# Bos taurus Artiodactyl-specific sub-telomeric protein (LOC508098)

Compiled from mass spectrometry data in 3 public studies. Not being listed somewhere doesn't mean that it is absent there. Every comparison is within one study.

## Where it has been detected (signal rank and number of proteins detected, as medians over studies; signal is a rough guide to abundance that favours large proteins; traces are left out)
- arcuate nucleus | #1300 of 4300 (1 study)
- cumulus cells | #1400 of 2100 (1 study)
- anterior pituitary | #2600 of 3800 (1 study)